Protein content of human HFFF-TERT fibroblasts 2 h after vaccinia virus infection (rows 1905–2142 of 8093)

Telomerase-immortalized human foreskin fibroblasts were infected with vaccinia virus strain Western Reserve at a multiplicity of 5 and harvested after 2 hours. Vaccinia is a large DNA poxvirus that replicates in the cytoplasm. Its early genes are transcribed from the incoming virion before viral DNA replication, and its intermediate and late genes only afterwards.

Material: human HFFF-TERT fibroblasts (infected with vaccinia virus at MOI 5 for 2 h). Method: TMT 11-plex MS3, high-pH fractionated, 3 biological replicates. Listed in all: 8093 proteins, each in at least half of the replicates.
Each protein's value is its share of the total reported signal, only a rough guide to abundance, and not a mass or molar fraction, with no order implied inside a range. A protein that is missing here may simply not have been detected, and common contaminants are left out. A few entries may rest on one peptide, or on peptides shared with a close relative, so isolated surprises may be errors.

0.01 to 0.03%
ACAT2 (Acetyl-CoA acetyltransferase, cytosolic) [Q9BWD1]; ACOT2 (Acyl-coenzyme A thioesterase 2, mitochondrial) [P49753]; ACOX1 (Peroxisomal acyl-coenzyme A oxidase 1) [Q15067]; AGK (Acylglycerol kinase, mitochondrial) [Q53H12]; AGO2 (Protein argonaute-2) [Q9UKV8]; AHNAK2 (Protein AHNAK2) [Q8IVF2]; AK1 (Adenylate kinase isoenzyme 1) [P00568]; AK4 (Adenylate kinase 4, mitochondrial) [P27144]; AKAP11 (A-kinase anchor protein 11) [Q9UKA4]; AKAP8 (A-kinase anchor protein 8) [O43823]; AKT1 (RAC-alpha serine/threonine-protein kinase) [P31749]; AP1M1 (AP-1 complex subunit mu-1) [Q9BXS5]; AP3M1 (AP-3 complex subunit mu-1) [Q9Y2T2]; APP (Amyloid-beta precursor protein) [P05067]; AQR (RNA helicase aquarius) [O60306]; ARF6 (ADP-ribosylation factor 6) [P62330]; ARFIP1 (Arfaptin-1) [P53367]; ARHGAP29 (Rho GTPase-activating protein 29) [Q52LW3]; ARID1B (AT-rich interactive domain-containing protein 1B) [Q8NFD5]; ARMT1 (Damage-control phosphatase ARMT1) [Q9H993]; ARSB (Arylsulfatase B) [P15848]; ATP2C1 (Calcium-transporting ATPase type 2C member 1) [P98194]; ATP5PO (ATP synthase peripheral stalk subunit OSCP, mitochondrial) [P48047]; ATXN10 (Ataxin-10) [Q9UBB4]; BICC1 (Protein bicaudal C homolog 1) [Q9H694]; BSG (Basigin) [P35613]; C19orf53 (Leydig cell tumor 10 kDa protein homolog) [Q9UNZ5].
C1orf198 (Uncharacterized protein C1orf198) [Q9H425]; CAMSAP1 (Calmodulin-regulated spectrin-associated protein 1) [Q5T5Y3]; CBX1 (Chromobox protein homolog 1) [P83916]; CCDC124 (Coiled-coil domain-containing protein 124) [Q96CT7]; CCDC22 (Coiled-coil domain-containing protein 22) [O60826]; CDC27 (Cell division cycle protein 27 homolog) [P30260]; CDC73 (Parafibromin) [Q6P1J9]; CDK13 (Cyclin-dependent kinase 13) [Q14004]; CDK5RAP3 (CDK5 regulatory subunit-associated protein 3) [Q96JB5]; CEP55 (Centrosomal protein of 55 kDa) [Q53EZ4]; CIRBP (Cold-inducible RNA-binding protein) [Q14011]; CLPX (ATP-dependent clpX-like chaperone, mitochondrial) [O76031]; CNBP (CCHC-type zinc finger nucleic acid binding protein) [P62633]; CNOT3 (CCR4-NOT transcription complex subunit 3) [O75175]; COG7 (Conserved oligomeric Golgi complex subunit 7) [P83436]; COPG2 (Coatomer subunit gamma-2) [Q9UBF2]; CPPED1 (Serine/threonine-protein phosphatase CPPED1) [Q9BRF8]; CRKL (Crk-like protein) [P46109]; CRMP1 (Dihydropyrimidinase-related protein 1) [Q14194]; CSNK2B (Casein kinase II subunit beta) [P67870]; CYB5R2 (NADH-cytochrome b5 reductase 2) [Q6BCY4]; DCLK2 (Serine/threonine-protein kinase DCLK2) [Q8N568]; DDAH2 (Putative hydrolase DDAH2) [O95865]; DDX10 (Probable ATP-dependent RNA helicase DDX10) [Q13206]; DGKA (Diacylglycerol kinase alpha) [P23743]; DHFR (Dihydrofolate reductase) [P00374]; DHX16 (Pre-mRNA-splicing factor ATP-dependent RNA helicase DHX16) [O60231].
DHX8 (ATP-dependent RNA helicase DHX8) [Q14562]; DIAPH2 (Protein diaphanous homolog 2) [O60879]; DIS3L2 (DIS3-like exonuclease 2) [Q8IYB7]; DLG1 (Disks large homolog 1) [Q12959]; DNAJB12 (DnaJ homolog subfamily B member 12) [Q9NXW2]; DOP1B (Protein DOP1B) [Q9Y3R5]; DRG2 (Developmentally-regulated GTP-binding protein 2) [P55039]; DTX3L (E3 ubiquitin-protein ligase DTX3L) [Q8TDB6]; EHMT1 (Histone-lysine N-methyltransferase EHMT1) [Q9H9B1]; EIF2AK2 (Interferon-induced, double-stranded RNA-activated protein kinase) [P19525]; EIF2B1 (Translation initiation factor eIF2B subunit alpha) [Q14232]; EIF2B4 (Translation initiation factor eIF2B subunit delta) [Q9UI10]; EIF3K (Eukaryotic translation initiation factor 3 subunit K) [Q9UBQ5]; ELOA (Elongin-A) [Q14241]; EML4 (Echinoderm microtubule-associated protein-like 4) [Q9HC35]; ENG (Endoglin) [P17813]; ENSA (Alpha-endosulfine) [O43768]; EPHX1 (Epoxide hydrolase 1) [P07099]; ERLEC1 (Endoplasmic reticulum lectin 1) [Q96DZ1]; EXOC3 (Exocyst complex component 3) [O60645]; EXOSC8 (Exosome complex component RRP43) [Q96B26]; FABP3 (Fatty acid-binding protein, heart) [P05413]; FABP5 (Fatty acid-binding protein 5) [Q01469]; FAM50A (Protein FAM50A) [Q14320]; FCHO2 (F-BAR domain only protein 2) [Q0JRZ9]; FGD4 (FYVE, RhoGEF and PH domain-containing protein 4) [Q96M96]; GATD3 (Glutamine amidotransferase-like class 1 domain-containing protein 3, mitochondrial) [P0DPI2].
GCLM (Glutamate--cysteine ligase regulatory subunit) [P48507]; GLYR1 (Cytokine-like nuclear factor N-PAC) [Q49A26]; GNAO1 (Guanine nucleotide-binding protein G(o) subunit alpha) [P09471]; GNB1 (Guanine nucleotide-binding protein G(I)/G(S)/G(T) subunit beta-1) [P62873]; GOLPH3 (Golgi phosphoprotein 3) [Q9H4A6]; GPKOW (G-patch domain and KOW motifs-containing protein) [Q92917]; GPX4 (Phospholipid hydroperoxide glutathione peroxidase GPX4) [P36969]; GPX8 (Probable glutathione peroxidase 8) [Q8TED1]; GRPEL1 (GrpE protein homolog 1, mitochondrial) [Q9HAV7]; GSTM1 (Glutathione S-transferase Mu 1) [P09488]; H1-2 (Histone H1.2) [P16403]; HAGH (Hydroxyacylglutathione hydrolase, mitochondrial) [Q16775]; HM13 (Signal peptide peptidase) [Q8TCT9]; HOMER3 (Homer protein homolog 3) [Q9NSC5]; IFIT1 (Antiviral innate immune response effector IFIT1) [P09914]; IKBKB (Inhibitor of nuclear factor kappa-B kinase subunit beta) [O14920]; ILKAP (Integrin-linked kinase-associated serine/threonine phosphatase 2C) [Q9H0C8]; IMPA1 (Inositol monophosphatase 1) [P29218]; IMPDH1 (Inosine-5'-monophosphate dehydrogenase 1) [P20839]; INTS13 (Integrator complex subunit 13) [Q9NVM9]; KDM1A (Lysine-specific histone demethylase 1A) [O60341]; KIF13A (Kinesin-like protein KIF13A) [Q9H1H9]; KIF2C (Kinesin-like protein KIF2C) [Q99661]; KIF3B (Kinesin-like protein KIF3B) [O15066]; KIRREL1 (Kin of IRRE-like protein 1) [Q96J84]; LACTB (Serine beta-lactamase-like protein LACTB, mitochondrial) [P83111]; LACTB2 (Endoribonuclease LACTB2) [Q53H82].
LAMP1 (Lysosome-associated membrane glycoprotein 1) [P11279]; LDLR (Low-density lipoprotein receptor) [P01130]; LIG1 (DNA ligase 1) [P18858]; LIMD1 (LIM domain-containing protein 1) [Q9UGP4]; LNPEP (Leucyl-cystinyl aminopeptidase) [Q9UIQ6]; LRRC40 (Leucine-rich repeat-containing protein 40) [Q9H9A6]; MAGOHB (Protein mago nashi homolog 2) [Q96A72]; MAP4K5 (Mitogen-activated protein kinase kinase kinase kinase 5) [Q9Y4K4]; MAPK3 (Mitogen-activated protein kinase 3) [P27361]; ME2 (NAD-dependent malic enzyme, mitochondrial) [P23368]; MEAK7 (MTOR-associated protein MEAK7) [Q6P9B6]; MET (Hepatocyte growth factor receptor) [P08581]; METAP1 (Methionine aminopeptidase 1) [P53582]; MFN2 (Mitofusin-2) [O95140]; MMUT (Methylmalonyl-CoA mutase, mitochondrial) [P22033]; MON2 (Protein MON2 homolog) [Q7Z3U7]; MORC3 (MORC family CW-type zinc finger protein 3) [Q14149]; MOXD1 (DBH-like monooxygenase protein 1) [Q6UVY6]; MPHOSPH10 (U3 small nucleolar ribonucleoprotein protein MPP10) [O00566]; MRPL15 (Large ribosomal subunit protein uL15m) [Q9P015]; MRPL19 (Large ribosomal subunit protein bL19m) [P49406]; MRPL45 (Large ribosomal subunit protein mL45) [Q9BRJ2]; MT2A (Metallothionein-2) [P02795]; MTA1 (Metastasis-associated protein MTA1) [Q13330]; NAGK (N-acetyl-D-glucosamine kinase) [Q9UJ70]; NAXE (NAD(P)H-hydrate epimerase) [Q8NCW5]; NCBP1 (Nuclear cap-binding protein subunit 1) [Q09161].
NDUFV3 (NADH dehydrogenase [ubiquinone] flavoprotein 3, mitochondrial) [P56181]; NECAP2 (Adaptin ear-binding coat-associated protein 2) [Q9NVZ3]; NEDD1 (Protein NEDD1) [Q8NHV4]; NLN (Neurolysin, mitochondrial) [Q9BYT8]; NMD3 (60S ribosomal export protein NMD3) [Q96D46]; NPLOC4 (Nuclear protein localization protein 4 homolog) [Q8TAT6]; NUMB (Protein numb homolog) [P49757]; NUP160 (Nuclear pore complex protein Nup160) [Q12769]; NUP88 (Nuclear pore complex protein Nup88) [Q99567]; PANK4 (4'-phosphopantetheine phosphatase) [Q9NVE7]; PBXIP1 (Pre-B-cell leukemia transcription factor-interacting protein 1) [Q96AQ6]; PC (Pyruvate carboxylase, mitochondrial) [P11498]; PDE5A (cGMP-specific 3',5'-cyclic phosphodiesterase) [O76074]; PEA15 (Astrocytic phosphoprotein PEA-15) [Q15121]; PFDN6 (Prefoldin subunit 6) [O15212]; PIK3C3 (Phosphatidylinositol 3-kinase catalytic subunit type 3) [Q8NEB9]; PLEKHO2 (Pleckstrin homology domain-containing family O member 2) [Q8TD55]; PLRG1 (Pleiotropic regulator 1) [O43660]; PMPCA (Mitochondrial-processing peptidase subunit alpha) [Q10713]; POFUT1 (GDP-fucose protein O-fucosyltransferase 1) [Q9H488]; PPP1R12C (Protein phosphatase 1 regulatory subunit 12C) [Q9BZL4]; PPP2CB (Serine/threonine-protein phosphatase 2A catalytic subunit beta isoform) [P62714]; PPP3R1 (Calcineurin subunit B type 1) [P63098]; PPP4R3A (Serine/threonine-protein phosphatase 4 regulatory subunit 3A) [Q6IN85]; PPP6C (Serine/threonine-protein phosphatase 6 catalytic subunit) [O00743]; PREPL (Prolyl endopeptidase-like) [Q4J6C6]; PRKD1 (Serine/threonine-protein kinase D1) [Q15139].
PRKG1 (cGMP-dependent protein kinase 1) [Q13976]; PRMT5 (Protein arginine N-methyltransferase 5) [O14744]; PSMB3 (Proteasome subunit beta type-3) [P49720]; PSMD9 (26S proteasome non-ATPase regulatory subunit 9) [O00233]; PTGES3 (Prostaglandin E synthase 3) [Q15185]; QKI (KH domain-containing RNA-binding protein QKI) [Q96PU8]; RABGEF1 (Rab5 GDP/GTP exchange factor) [Q9UJ41]; RASA1 (Ras GTPase-activating protein 1) [P20936]; RBM17 (Splicing factor 45) [Q96I25]; RBM19 (Probable RNA-binding protein 19) [Q9Y4C8]; RBM22 (Pre-mRNA-splicing factor RBM22) [Q9NW64]; RBM4 (RNA-binding protein 4) [Q9BWF3]; RBM6 (RNA-binding protein 6) [P78332]; RCC1 (Regulator of chromosome condensation) [P18754]; RCN3 (Reticulocalbin-3) [Q96D15]; RFC4 (Replication factor C subunit 4) [P35249]; RHEB (GTP-binding protein Rheb) [Q15382]; RIPK1 (Receptor-interacting serine/threonine-protein kinase 1) [Q13546]; RNF214 (RING finger protein 214) [Q8ND24]; RPL37A (Large ribosomal subunit protein eL43) [P61513]; RRAS (Ras-related protein R-Ras) [P10301]; RTF2 (Replication termination factor 2) [Q9BY42]; SAMHD1 (Deoxynucleoside triphosphate triphosphohydrolase SAMHD1) [Q9Y3Z3]; SCRIB (Protein scribble homolog) [Q14160]; SDAD1 (Protein SDA1 homolog) [Q9NVU7]; SERF2 (Small EDRK-rich factor 2) [P84101]; SERPINB8 (Serpin B8) [P50452].
SETD2 (Histone-lysine N-methyltransferase SETD2) [Q9BYW2]; SH3BGRL (Adapter SH3BGRL) [O75368]; SMC6 (Structural maintenance of chromosomes protein 6) [Q96SB8]; SMG8 (Nonsense-mediated mRNA decay factor SMG8) [Q8ND04]; SNAP29 (Synaptosomal-associated protein 29) [O95721]; SNX12 (Sorting nexin-12) [Q9UMY4]; SNX5 (Sorting nexin-5) [Q9Y5X3]; SORBS3 (Vinexin) [O60504]; SPCS2 (Signal peptidase complex subunit 2) [Q15005]; SPTBN4 (Spectrin beta chain, non-erythrocytic 4) [Q9H254]; SRPK2 (SRSF protein kinase 2) [P78362]; STK3 (Serine/threonine-protein kinase 3) [Q13188]; STRN (Striatin) [O43815]; STXBP1 (Syntaxin-binding protein 1) [P61764]; SULF1 (Extracellular sulfatase Sulf-1) [Q8IWU6]; SUN1 (SUN domain-containing protein 1) [O94901]; SYNC (Syncoilin) [Q9H7C4]; TANC1 (Protein TANC1) [Q9C0D5]; TBC1D15 (TBC1 domain family member 15) [Q8TC07]; TBC1D2 (TBC1 domain family member 2A) [Q9BYX2]; TBC1D2B (TBC1 domain family member 2B) [Q9UPU7]; TBC1D5 (TBC1 domain family member 5) [Q92609]; TBC1D9B (TBC1 domain family member 9B) [Q66K14]; TBL1X (F-box-like/WD repeat-containing protein TBL1X) [O60907]; TBL3 (Transducin beta-like protein 3) [Q12788]; TICAM2 (TIR domain-containing adapter molecule 2) [Q86XR7]; TMX2 (Thioredoxin-related transmembrane protein 2) [Q9Y320].
TOR1AIP2 (Torsin-1A-interacting protein 2) [Q8NFQ8]; TRIM16 (Tripartite motif-containing protein 16) [O95361]; TRMT10C (tRNA methyltransferase 10 homolog C) [Q7L0Y3]; TRMT5 (tRNA (guanine(37)-N(1))-methyltransferase) [Q32P41]; TRPV2 (Transient receptor potential cation channel subfamily V member 2) [Q9Y5S1]; TSG101 (Tumor susceptibility gene 101 protein) [Q99816]; TSNAX (Translin-associated protein X) [Q99598]; TUBGCP2 (Gamma-tubulin complex component 2) [Q9BSJ2]; TXNDC12 (Thioredoxin domain-containing protein 12) [O95881]; USP48 (Ubiquitin carboxyl-terminal hydrolase 48) [Q86UV5]; UTP6 (U3 small nucleolar RNA-associated protein 6 homolog) [Q9NYH9]; VPS18 (Vacuolar protein sorting-associated protein 18 homolog) [Q9P253]; VPS29 (Vacuolar protein sorting-associated protein 29) [Q9UBQ0]; VPS50 (Syndetin) [Q96JG6]; VTA1 (Vacuolar protein sorting-associated protein VTA1 homolog) [Q9NP79]; WDR12 (Ribosome biogenesis protein WDR12) [Q9GZL7]; WDR82 (WD repeat-containing protein 82) [Q6UXN9]; WFS1 (Wolframin) [O76024]; ZMYM4 (Zinc finger MYM-type protein 4) [Q5VZL5]; ZNF598 (E3 ubiquitin-protein ligase ZNF598) [Q86UK7]; ZPR1 (Zinc finger protein ZPR1) [O75312]; ZZEF1 (Zinc finger ZZ-type and EF-hand domain-containing protein 1) [O43149].